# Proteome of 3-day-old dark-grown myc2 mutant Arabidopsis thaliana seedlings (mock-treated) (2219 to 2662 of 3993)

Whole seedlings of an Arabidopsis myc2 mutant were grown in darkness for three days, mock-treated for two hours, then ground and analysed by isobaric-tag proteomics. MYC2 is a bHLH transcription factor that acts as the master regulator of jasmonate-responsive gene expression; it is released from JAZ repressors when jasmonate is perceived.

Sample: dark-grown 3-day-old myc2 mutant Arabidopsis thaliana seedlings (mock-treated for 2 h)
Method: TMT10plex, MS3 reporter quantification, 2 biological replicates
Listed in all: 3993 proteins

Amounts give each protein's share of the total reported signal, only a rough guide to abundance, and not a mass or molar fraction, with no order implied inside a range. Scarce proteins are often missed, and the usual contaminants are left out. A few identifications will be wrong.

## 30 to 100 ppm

| Gene or accession | Protein |
| --- | --- |
| 3BETAHSD/D1 | 3beta-hydroxysteroid-dehydrogenase/decarboxylase isoform 1 |
| AAE17 | Probable acyl-activating enzyme 17, peroxisomal |
| ABCG37 | ABC transporter G family member 37 |
| ABH1 | Nuclear cap-binding protein subunit 1 |
| ACA11 | Putative calcium-transporting ATPase 11, plasma membrane-type |
| ACCT1 | Acetyl-CoA acetyltransferase 1 |
| ADF4 | Actin-depolymerizing factor 4 |
| ADF8 | Actin-depolymerizing factor 8 |
| AED3 | Aspartyl protease AED3 |
| AGO4 | Protein argonaute 4 |
| AGP31 | Non-classical arabinogalactan protein 31 |
| AHP1 | Histidine-containing phosphotransfer protein 1 |
| AK1 | Aspartokinase 1, chloroplastic |
| AKR4C11 | Aldo-keto reductase family 4 member C11 |
| AL7 | PHD finger protein ALFIN-LIKE 7 |
| ALDH3H1 | Aldehyde dehydrogenase family 3 member H1 |
| ALIS3 | ALA-interacting subunit 3 |
| ALPHA-ADR/ALPHAC-AD | AP-2 complex subunit alpha-1 |
| APL3/At2g21590 | Glucose-1-phosphate adenylyltransferase large subunit 3, chloroplastic |
| APUM24 | Pumilio homolog 24 |
| APY2 | Apyrase 2 |
| ARPN | Basic blue protein |
| ARR1 | Two-component response regulator ARR1 |
| ASD2 | Alpha-L-arabinofuranosidase 2 |
| ASN2 | Asparagine synthetase [glutamine-hydrolyzing] 2 |
| At1g01630 | Sec14p-like phosphatidylinositol transfer family protein |
| AT1G02080 | transcription regulators |
| AT1G04130.1 | Tetratricopeptide repeat (TPR)-like superfamily protein |
| AT1G04530.1 | Tetratricopeptide repeat (TPR)-like superfamily protein |
| At1g04560 | AWPM-19-like family protein |
| At1g05070 | Protein of unknown function (DUF1068) |
| At1g07360 | Zinc finger CCCH domain-containing protein 4 |
| At1g10580 | Transducin/WD40 repeat-like superfamily protein |
| AT1G14620 | decoy |
| At1g16000 | unknown protein |
| At1g16790 | ribosomal protein-related |
| At1g19370 | unknown protein |
| At1g21660 | Chaperone DnaJ-domain superfamily protein |
| At1g21670 | LOCATED IN: cell wall, plant-type cell wall |
| At1g27530 | Ubiquitin-fold modifier-conjugating enzyme 1 |
| At1g28350 | Tyrosine--tRNA ligase 2, cytoplasmic |
| AT1G34550.1 | Protein of unknown function (DUF616) |
| AT1G42480 | unknown protein |
| At1g47710 | Serpin-ZX |
| At1g47980 | unknown protein |
| At1g48440 | B-cell receptor-associated 31-like |
| At1g48570 | zinc finger (Ran-binding) family protein |
| AT1G48860.2 | RNA 3-terminal phosphate cyclase/enolpyruvate transferase, alpha/beta |
| At1g52780 | Protein of unknown function (DUF2921) |
| At1g55090 | Glutamine-dependent NAD(+) synthetase |
| AT1G55160 | unknown protein |
| AT1G55840 | Sec14p-like phosphatidylinositol transfer family protein |
| At1g56190 | Phosphoglycerate kinase 2, chloroplastic |
| AT1G56700 | Peptidase C15, pyroglutamyl peptidase I-like |
| At1g60690 | Probable aldo-keto reductase 3 |
| At1g62640 | Beta-ketoacyl-[acyl-carrier-protein] synthase III, chloroplastic |
| At1g62780 | unknown protein |
| AT1G63610 | unknown protein |
| AT1G64110 | P-loop containing nucleoside triphosphate hydrolases superfamily protein |
| At1g64390 | Endoglucanase 6 |
| At1g64880 | Ribosomal protein S5 family protein |
| At1g65020 | FUNCTIONS IN: molecular_function unknown |
| AT1G65540.1 | LETM1-like protein |
| At1g67360 | REF/SRPP-like protein At1g67360 |
| At1g68300 | Adenine nucleotide alpha hydrolases-like superfamily protein |
| AT1G72880 | Survival protein SurE-like phosphatase/nucleotidase |
| At1g74320 | Probable choline kinase 2 |
| AT1G78150 | unknown protein |
| At1g78830/At1g78820 | EP1-like glycoprotein 2 |
| At1g80270 | Pentatricopeptide repeat-containing protein At1g80270, mitochondrial |
| At2g01410 | NHL domain-containing protein |
| At2g02510/At1g14450 | NADH dehydrogenase [ubiquinone] 1 beta subcomplex subunit 3-A |
| AT2G02570 | nucleic acid binding |
| AT2G04690 | Pyridoxamine 5-phosphate oxidase family protein |
| AT2G16940 | Splicing factor, CC1-like |
| At2g20330 | Transducin/WD40 repeat-like superfamily protein |
| AT2G20560 | DNAJ heat shock family protein |
| At2g22400 | S-adenosyl-L-methionine-dependent methyltransferases superfamily protein |
| At2g23930 | Probable small nuclear ribonucleoprotein G |
| AT2G26210 | Ankyrin repeat family protein |
| At2g27680 | NAD(P)-linked oxidoreductase superfamily protein |
| At2g28360 | SIT4 phosphatase-associated family protein |
| At2g28430 | unknown protein |
| At2g28450 | Zinc finger CCCH domain-containing protein 24 |
| At2g29300/At2g29320/At1g07440/… | Tropinone reductase homolog At2g29300 |
| At2g30105 | LRR repeats and ubiquitin-like domain-containing protein At2g30105 |
| At2g31740 | S-adenosyl-L-methionine-dependent methyltransferases superfamily protein |
| AT2G32090.1 | Lactoylglutathione lyase / glyoxalase I family protein |
| At2g33220/MEE4 | NADH dehydrogenase [ubiquinone] 1 alpha subcomplex subunit 13-B |
| At2g40600 | appr-1-p processing enzyme family protein |
| At2g41950 | unknown protein |
| At2g45060 | Alanine-tRNA ligase |
| At3g01520 | Universal stress protein A-like protein |
| AT3G01930 | Major facilitator superfamily protein |
| At3g03060 | P-loop containing nucleoside triphosphate hydrolases superfamily protein |
| At3g04600 | Tryptophan--tRNA ligase, cytoplasmic |
| At3g05260 | Glucose and ribitol dehydrogenase homolog 2 |
| At3g07170 | Sterile alpha motif (SAM) domain-containing protein |
| At3g08740 | elongation factor P (EF-P) family protein |
| AT3G11070.1 | Outer membrane OMP85 family protein |
| AT3G11780 | MD-2-related lipid recognition domain-containing protein / ML domain-containing protein |
| AT3G11950.2 | TRAF-like superfamily protein |
| At3g12260 | NADH dehydrogenase [ubiquinone] 1 alpha subcomplex subunit 6 |
| AT3G13200.1 | Cwf15 / Cwc15 cell cycle control family protein |
| AT3G13990 | Kinase-related protein of unknown function (DUF1296) |
| At3g15280 | unknown protein |
| At3g17430 | Probable sugar phosphate/phosphate translocator At3g17430 |
| AT3G19010 | 2-oxoglutarate (2OG) and Fe(II)-dependent oxygenase superfamily protein |
| At3g20370 | TRAF-like family protein |
| At3g20790 | NAD(P)-binding Rossmann-fold superfamily protein |
| At3g22520 | unknown protein |
| AT3G23570.1 | alpha/beta-Hydrolases superfamily protein |
| At3g26560 | Probable pre-mRNA-splicing factor ATP-dependent RNA helicase DEAH5 |
| At3g26770 | NAD(P)-binding Rossmann-fold superfamily protein |
| At3g27390 | Uncharacterized membrane protein At3g27390 |
| At3g28720 | unknown protein |
| At3g45190 | SIT4 phosphatase-associated family protein |
| At3g48940 | Remorin family protein |
| AT3G52500.1 | Eukaryotic aspartyl protease family protein |
| AT3G55220.1 | Cleavage and polyadenylation specificity factor (CPSF) A subunit protein |
| At3g58180 | Deoxyhypusine hydroxylase |
| At3g58600 | Adaptin ear-binding coat-associated protein 1 NECAP-1 |
| At3g61690 | nucleotidyltransferases |
| AT3G62000 | S-adenosyl-L-methionine-dependent methyltransferases superfamily protein |
| At4g01700 | Chitinase family protein |
| At4g05150 | Octicosapeptide/Phox/Bem1p family protein |
| At4g08280 | Thioredoxin superfamily protein |
| AT4G09040 | RNA-binding (RRM/RBD/RNP motifs) family protein |
| AT4G10750.1 | Phosphoenolpyruvate carboxylase family protein |
| At4g11860 | Protein of unknown function (DUF544) |
| AT4G13350 | NSP (nuclear shuttle protein)-interacting GTPase |
| AT4G16450.2 | unknown protein |
| At4g17560 | Large ribosomal subunit protein bL19cz |
| AT4G19150 | Ankyrin repeat family protein |
| At4g21110 | G10 family protein |
| At4g23730 | Galactose mutarotase-like superfamily protein |
| AT4G24270 | EMBRYO DEFECTIVE 140 |
| At4g27640 | ARM repeat superfamily protein |
| At4g28410 | Tyrosine transaminase family protein |
| AT4G30310 | FGGY family of carbohydrate kinase |
| AT4G30996.1 | Protein of unknown function (DUF1068) |
| At4g31490 | Coatomer subunit beta-2 |
| At4g32130 | ER membrane protein complex subunit 7 homolog |
| At4g32610 | copper ion binding |
| AT4G33360 | NAD(P)-binding Rossmann-fold superfamily protein |
| At4g33760 | Aspartate--tRNA ligase, chloroplastic/mitochondrial |
| At4g36945 | PLC-like phosphodiesterases superfamily protein |
| AT4G37550 | Acetamidase/Formamidase family protein |
| At5g01800 | saposin B domain-containing protein |
| AT5G06110 | DnaJ domain |
| At5g07830 | Heparanase-like protein 1 |
| At5g11230 | Probable sugar phosphate/phosphate translocator At5g11230 |
| At5g11340 | Acyl-CoA N-acyltransferases (NAT) superfamily protein |
| At5g11770 | NADH dehydrogenase [ubiquinone] iron-sulfur protein 7, mitochondrial |
| At5g11900 | Translation initiation factor SUI1 family protein |
| At5g12410 | THUMP domain-containing protein |
| AT5G15320 | unknown protein |
| At5g15980 | Small ribosomal subunit protein mS81 (rPPR8) |
| At5g16400 | Thioredoxin F2, chloroplastic |
| At5g18800/At3g06310 | NADH dehydrogenase [ubiquinone] 1 alpha subcomplex subunit 8-B |
| AT5G19130 | GPI transamidase component family protein / Gaa1-like family protein |
| At5g23890 | LOCATED IN: mitochondrion, chloroplast thylakoid membrane, chloroplast, plastid, chloroplast envelope |
| At5g25070 | unknown protein |
| At5g25940 | early nodulin-related |
| At5g27430 | Signal peptidase complex subunit 3B |
| At5g35200 | Putative clathrin assembly protein At5g35200 |
| At5g35660 | Glycine-rich protein family |
| At5g36290 | GDT1-like protein 3 |
| AT5G38660 | acclimation of photosynthesis to environment |
| At5g38890 | Nucleic acid-binding, OB-fold-like protein |
| AT5G42770 | Maf-like protein |
| AT5G45500.2 | RNI-like superfamily protein |
| At5g51840 | unknown protein |
| At5g52180 | LOCATED IN: endomembrane system |
| AT5G52580 | RabGAP/TBC domain-containing protein |
| At5g53070 | Ribosomal protein L9/RNase H1 |
| AT5G55530 | Calcium-dependent lipid-binding (CaLB domain) family protein |
| AT5G55610 | unknown protein |
| At5g56900 | Zinc finger CCCH domain-containing protein 64 |
| At5g57330 | Galactose mutarotase-like superfamily protein |
| AT5G58190 | evolutionarily conserved C-terminal region 10 |
| At5g59870 | Probable histone H2A.7 |
| At5g61220 | LYR family of Fe/S cluster biogenesis protein |
| At5g66090 | unknown protein |
| AT5G66860.1 | Ribosomal protein L25/Gln-tRNA synthetase, anti-codon-binding domain |
| AT5G67630 | P-loop containing nucleoside triphosphate hydrolases superfamily protein |
| ATO | Splicing factor SF3a60 homolog |
| ATP23 | Mitochondrial inner membrane protease ATP23 |
| ATR2 | NADPH--cytochrome P450 reductase 2 |
| BAM5 | Beta-amylase 5 |
| BET11 | Bet1-like SNARE 1-1 |
| BGAL1 | Beta-galactosidase 1 |
| BHP | Serine/threonine-protein kinase 12 |
| BIG2 | Brefeldin A-inhibited guanine nucleotide-exchange protein 2 |
| BSK5 | Serine/threonine-protein kinase BSK5 |
| C/VIF2 | Cell wall / vacuolar inhibitor of fructosidase 2 |
| CBP20 | Nuclear cap-binding protein subunit 2 |
| CCR1 | Cinnamoyl-CoA reductase 1 |
| CCS | Copper chaperone for superoxide dismutase, chloroplastic/cytosolic |
| CEP2 | KDEL-tailed cysteine endopeptidase CEP2 |
| CER1 | Very-long-chain aldehyde decarbonylase CER1 |
| CGR3 | Probable pectin methylesterase CGR3 |
| CHLP | Geranylgeranyl diphosphate reductase, chloroplastic |
| CHR11 | ISWI chromatin-remodeling complex ATPase CHR11 |
| CIP7 | COP1-interacting protein 7 |
| CKA4 | Casein kinase II subunit alpha-4, chloroplastic |
| CLB | Calcium-dependent lipid-binding protein |
| CLPP4 | ATP-dependent Clp protease proteolytic subunit 4, chloroplastic |
| CLPP5 | ATP-dependent Clp protease proteolytic subunit 5, chloroplastic |
| COB | Protein COBRA |
| COG3 | Conserved oligomeric Golgi complex subunit 3 |
| COG5 | Conserved oligomeric Golgi complex subunit 5 |
| COG8 | Conserved oligomeric Golgi complex subunit 8 |
| COX2 | Cytochrome c oxidase subunit 2 |
| CPA | N-carbamoylputrescine amidase |
| CPK1 | Calcium-dependent protein kinase 1 |
| CPK21/CPK15 | Calcium-dependent protein kinase 21 |
| CPK9 | Calcium-dependent protein kinase 9 |
| CRD1 | Magnesium-protoporphyrin IX monomethyl ester [oxidative] cyclase, chloroplastic |
| CSLE1 | Cellulose synthase-like protein E1 |
| CUL1 | Cullin-1 |
| CYP19-4 | Peptidyl-prolyl cis-trans isomerase CYP19-4 |
| CYP23 | Peptidyl-prolyl cis-trans isomerase CYP23 |
| CYP38 | Peptidyl-prolyl cis-trans isomerase CYP38, chloroplastic |
| CYP705A5 | Cytochrome P450 705A5 |
| CYP73A5 | Trans-cinnamate 4-monooxygenase |
| DHFS | Dihydrofolate synthetase |
| DHS | Deoxyhypusine synthase |
| DHS2 | Phospho-2-dehydro-3-deoxyheptonate aldolase 2, chloroplastic |
| DJA6 | Chaperone protein dnaJ A6, chloroplastic |
| DOX1 | Alpha-dioxygenase 1 |
| ECH2 | Enoyl-CoA hydratase 2, peroxisomal |
| EDD1 | Glycine--tRNA ligase, chloroplastic/mitochondrial 2 |
| EHD1/EHD2 | EH domain-containing protein 1 |
| EIF(ISO)4E | Eukaryotic translation initiation factor isoform 4E |
| EIF2B | Eukaryotic translation initiation factor 2 subunit beta |
| EMB2761 | Threonine--tRNA ligase, chloroplastic/mitochondrial 2 |
| EMB514 | Protein EMBRYO DEFECTIVE 514 |
| ERD6 | Sugar transporter ERD6 |
| ERDJ2B | DnaJ protein ERDJ2B |
| ERF1-1 | Eukaryotic peptide chain release factor subunit 1-1 |
| FER | Receptor-like protein kinase FERONIA |
| FER2 | Ferritin-2, chloroplastic |
| FEY | Dehydrogenase/reductase SDR family member FEY |
| FIS1A | Mitochondrial fission 1 protein A |
| FKBP20-1 | Peptidyl-prolyl cis-trans isomerase FKBP20-1 |
| FLA1 | Fasciclin-like arabinogalactan protein 1 |
| FLA10 | Fasciclin-like arabinogalactan protein 10 |
| FLA7 | Fasciclin-like arabinogalactan protein 7 |
| FTSZ2-1 | Cell division protein FtsZ homolog 2-1, chloroplastic |
| FXG1 | Alpha-L-fucosidase 3 |
| GC5 | Golgin candidate 5 |
| GCD1 | Small ribosomal subunit protein mS75 |
| GIF1 | GRF1-interacting factor 1 |
| GLB1 | Nitrogen regulatory protein P-II homolog |
| GLO5 | Glycolate oxidase 3 |
| GLTP1 | Glycolipid transfer protein 1 |
| GPP2 | (DL)-glycerol-3-phosphatase 2 |
| GPX8 | Probable glutathione peroxidase 8 |
| GRXS16 | Bifunctional monothiol glutaredoxin-S16, chloroplastic |
| GSH2 | Glutathione synthetase, chloroplastic |
| GSTU13 | Glutathione S-transferase U13 |
| GSTZ1 | Glutathione S-transferase Z1 |
| HDA19 | Histone deacetylase 19 |
| HEME1 | Uroporphyrinogen decarboxylase 1, chloroplastic |
| HEN2 | DExH-box ATP-dependent RNA helicase DExH10 |
| HIPP25 | Heavy metal-associated isoprenylated plant protein 25 |
| HNL | Alpha-hydroxynitrile lyase |
| HOL3 | Probable thiol methyltransferase 2 |
| HSD5 | 11-beta-hydroxysteroid dehydrogenase-like 5 |
| HSK | Homoserine kinase |
| HSP90-4 | Heat shock protein 90-4 |
| HST | Shikimate O-hydroxycinnamoyltransferase |
| HVA22B | HVA22-like protein b |
| IDH6 | Isocitrate dehydrogenase [NAD] catalytic subunit 6, mitochondrial |
| IMPA1 | Importin subunit alpha-1 |
| IMPDH | Inosine-5'-monophosphate dehydrogenase 1 |
| INVE/INVA/INVC | Alkaline/neutral invertase E, chloroplastic |
| IPK | Isopentenyl phosphate kinase |
| IPK2a | Inositol polyphosphate multikinase alpha |
| ISPH | 4-hydroxy-3-methylbut-2-enyl diphosphate reductase, chloroplastic |
| KCS2 | 3-ketoacyl-CoA synthase 2 |
| KIN10 | SNF1-related protein kinase catalytic subunit alpha KIN10 |
| KIN14M | Kinesin-like protein KIN-14M |
| KIN2 | Stress-induced protein KIN2 |
| KO | Ent-kaurene oxidase, chloroplastic |
| LFNR2 | Ferredoxin--NADP reductase, leaf isozyme 2, chloroplastic |
| LIP2 | Triacylglycerol lipase 2 |
| LPAT2 | 1-acyl-sn-glycerol-3-phosphate acyltransferase 2 |
| LSM4 | Sm-like protein LSM4 |
| LTP10 | Non-specific lipid-transfer protein 10 |
| LTP5 | Non-specific lipid-transfer protein 5 |
| LUH | Transcriptional corepressor LEUNIG_HOMOLOG |
| LYSA2 | Diaminopimelate decarboxylase 2, chloroplastic |
| MCM4 | DNA replication licensing factor MCM4 |
| MENB | 1,4-dihydroxy-2-naphthoyl-CoA synthase, peroxisomal |
| MET1 | Protein MET1, chloroplastic |
| MKK2/MKK1 | Mitogen-activated protein kinase kinase 2 |
| MLP31 | MLP-like protein 31 |
| MOCS2 | Molybdopterin synthase catalytic subunit |
| MORF8 | Multiple organellar RNA editing factor 8, chloroplastic/mitochondrial |
| MOS1 | Protein MODIFIER OF SNC1 1 |
| MPK6 | Mitogen-activated protein kinase 6 |
| MSRB7/MSRB8 | Peptide methionine sulfoxide reductase B7 |
| MT2B | Metallothionein-like protein 2B |
| NAA25 | N-terminal acetyltransferase B complex auxiliary subunit NAA25 |
| NAGLU | Alpha-N-acetylglucosaminidase |
| NCER1 | Neutral ceramidase 1 |
| NDT2 | Nicotinamide adenine dinucleotide transporter 2, mitochondrial |
| NIA2 | Nitrate reductase [NADH] 2 |
| NLP3 | Omega-amidase, chloroplastic |
| NPSN13 | Novel plant SNARE 13 |
| NRPB5A | DNA-directed RNA polymerases II and IV subunit 5A |
| NTR2/NTR1 | Thioredoxin reductase 2 |
| NTRC | NADPH-dependent thioredoxin reductase 3 |
| NUA | Nuclear-pore anchor |
| NUP1 | Nuclear pore complex protein NUP1 |
| NUP88 | Nuclear pore complex protein NUP88 |
| OMR1 | Threonine dehydratase biosynthetic, chloroplastic |
| OPR1 | 12-oxophytodienoate reductase 1 |
| ORRM2 | Organelle RRM domain-containing protein 2, mitochondrial |
| OSCA1/OSCA1.2 | Hyperosmolality-gated Ca2+ permeable channel 1.1 |
| OST3B | Probable dolichyl-diphosphooligosaccharide--protein glycosyltransferase subunit 3B |
| OTC | Ornithine transcarbamylase, chloroplastic |
| OVA4 | Tryptophan--tRNA ligase, chloroplastic/mitochondrial |
| OVA6 | Proline--tRNA ligase, chloroplastic/mitochondrial |
| OVA7 | Serine--tRNA ligase, chloroplastic/mitochondrial |
| PAA2 | Proteasome subunit alpha type-6-B |
| PABN1 | Polyadenylate-binding protein 1 |
| PAT1 | Anthranilate phosphoribosyltransferase, chloroplastic |
| PBG1 | Proteasome subunit beta type-4 |
| PDF1A | Peptide deformylase 1A, chloroplastic/mitochondrial |
| PDX2 | Probable pyridoxal 5'-phosphate synthase subunit PDX2 |
| PER51 | Peroxidase 51 |
| PER60 | Peroxidase 60 |
| PEX7 | Peroxisome biogenesis protein 7 |
| PHB1 | Prohibitin-1, mitochondrial |
| PHOX4 | Protein PHOX4 |
| PIP | Proline iminopeptidase |
| PK | Pyridoxal kinase |
| PME17 | Probable pectinesterase/pectinesterase inhibitor 17 |
| PME25 | Probable pectinesterase/pectinesterase inhibitor 25 |
| PME32 | Probable pectinesterase/pectinesterase inhibitor 32 |
| PME34 | Probable pectinesterase/pectinesterase inhibitor 34 |
| POT3 | Potassium transporter 3 |
| PP2AA2 | Serine/threonine-protein phosphatase 2A 65 kDa regulatory subunit A beta isoform |
| PPOX1 | Protoporphyrinogen oxidase 1, chloroplastic |
| PRP19A | Pre-mRNA-processing factor 19 homolog 1 |
| PSAE1 | Photosystem I reaction center subunit IV A, chloroplastic |
| PSB27-1 | Photosystem II repair protein PSB27-H1, chloroplastic |
| PSBS | Photosystem II 22 kDa protein, chloroplastic |
| PSD3/PSD2 | Phosphatidylserine decarboxylase proenzyme 3 |
| PTI11 | PTI1-like tyrosine-protein kinase 1 |
| PTP1 | Protein-tyrosine-phosphatase PTP1 |
| PUR7 | Phosphoribosylaminoimidazole-succinocarboxamide synthase, chloroplastic |
| PUX13 | Plant UBX domain-containing protein 13 |
| PUX9 | Plant UBX domain-containing protein 9 |
| RABA1C | Ras-related protein RABA1c |
| RABB1B | Ras-related protein RABB1b |
| RABE1D | Ras-related protein RABE1d |
| RAD52-1 | DNA repair RAD52-like protein 1, mitochondrial |
| RBL15 | Rhomboid-like protein 15 |
| RCCR | Red chlorophyll catabolite reductase, chloroplastic |
| RCE1 | NEDD8-conjugating enzyme Ubc12 |
| RD19A/RD19B/RD19C | Cysteine protease RD19A |
| RER1B | Protein RER1B |
| RER1C | Protein RER1C |
| RFS5 | Probable galactinol--sucrose galactosyltransferase 5 |
| RH20 | DEAD-box ATP-dependent RNA helicase 20 |
| RHON1 | Rho-N domain-containing protein 1, chloroplastic |
| RLK902 | Probable inactive receptor kinase RLK902 |
| RPL14A | Large ribosomal subunit protein eL14z |
| RPL19C | Large ribosomal subunit protein eL19y |
| RPL26B | Large ribosomal subunit protein uL24y |
| RPL5A | Large ribosomal subunit protein uL18z |
| RPL7A | Large ribosomal subunit protein uL30z |
| RPL9D | Large ribosomal subunit protein uL6x |
| RPN13 | 26S proteasome regulatory subunit RPN13 |
| RPN1B | 26S proteasome non-ATPase regulatory subunit 2 homolog B |
| RPP1A | Large ribosomal subunit protein P1w |
| RPS16B | Small ribosomal subunit protein uS9y |
| RPS25B | Small ribosomal subunit protein eS25y |
| RPS3A | Small ribosomal subunit protein uS3z |
| rps4 | Small ribosomal subunit protein uS4c |
| RPS5B | Small ribosomal subunit protein uS7y |
| RRP6L2 | Protein RRP6-like 2 |
| RS2Z32 | Serine/arginine-rich splicing factor RS2Z32 |
| RSA1 | Protein SHORT ROOT IN SALT MEDIUM 1 |
| RTNLB2 | Reticulon-like protein B2 |
| RTNLB3 | Reticulon-like protein B3 |
| RTNLB4 | Reticulon-like protein B4 |
| S-ACP-DES6 | Stearoyl-[acyl-carrier-protein] 9-desaturase 6, chloroplastic |
| SAD2 | Importin beta-like SAD2 |
| SBP1 | Selenium-binding protein 1 |
| SBT4.12/SBT4.7/SBT4.13 | Subtilisin-like protease SBT4.12 |
| SDC | Serine decarboxylase |
| SDH6 | Succinate dehydrogenase subunit 6, mitochondrial |
| SGPP | Haloacid dehalogenase-like hydrolase domain-containing protein Sgpp |
| SH3P3 | SH3 domain-containing protein 3 |
| SHM3 | Serine hydroxymethyltransferase 3, chloroplastic |
| SMC3 | Structural maintenance of chromosomes protein 3 |
| SNL3/SNL4 | Paired amphipathic helix protein Sin3-like 3 |
| SRK2G | Serine/threonine-protein kinase SRK2G |
| STP4 | Sugar transport protein 4 |
| STR4 | Rhodanese-like domain-containing protein 4, chloroplastic |
| SYNC3 | Asparagine--tRNA ligase, cytoplasmic 3 |
| SYT5 | Synaptotagmin-5 |
| TDX | TPR repeat-containing thioredoxin TDX |
| TEB | Protein TEEBE |
| TFCE | Tubulin-folding cofactor E |
| TIC | Protein TIME FOR COFFEE |
| TIC40 | Protein TIC 40, chloroplastic |
| TIF3K1 | Eukaryotic translation initiation factor 3 subunit K |
| TIF4A-3 | Eukaryotic initiation factor 4A-3 |
| TIP1-2 | Aquaporin TIP1-2 |
| TMK4 | Receptor-like kinase TMK4 |
| TMN7 | Transmembrane 9 superfamily member 7 |
| TOPP1 | Serine/threonine-protein phosphatase PP1 isozyme 1 |
| TPK1/TPK2 | Thiamine pyrophosphokinase 1 |
| TPL | Protein TOPLESS |
| TPS8 | Probable alpha,alpha-trehalose-phosphate synthase [UDP-forming] 8 |
| TRM112A | Multifunctional methyltransferase subunit TRM112 homolog A |
| TSA1 | Tryptophan synthase alpha chain, chloroplastic |
| TSB2 | Tryptophan synthase beta chain 2, chloroplastic |
| TUBB8 | Tubulin beta-8 chain |
| U2AF35A | Splicing factor U2af small subunit A |
| UBA2C | UBP1-associated protein 2C |
| UBC30 | Ubiquitin-conjugating enzyme E2 30 |
| UBL5 | Ubiquitin-like protein 5 |
| UBP1B | Oligouridylate-binding protein 1B |
| UBP24 | Ubiquitin carboxyl-terminal hydrolase 24 |
| UGE3 | Bifunctional UDP-glucose 4-epimerase and UDP-xylose 4-epimerase 3 |
| UXS5/UXS6 | UDP-glucuronic acid decarboxylase 5 |
| VPS32.2 | Vacuolar protein sorting-associated protein 32 homolog 2 |
| VPS52 | Vacuolar protein sorting-associated protein 52 A |
| VSR4 | Vacuolar-sorting receptor 4 |
| WNK1 | Serine/threonine-protein kinase WNK1 |
| XCP2 | Cysteine protease XCP2 |
| XERO1 | Dehydrin Xero 1 |
| XERO2 | Dehydrin Xero 2 |
| XTH14 | Xyloglucan endotransglucosylase/hydrolase protein 14 |
| XTH15 | Xyloglucan endotransglucosylase/hydrolase protein 15 |
| XXT4/XXT3/XXT5 | Xyloglucan 6-xylosyltransferase 4 |
| Y14 | RNA-binding protein Y14 |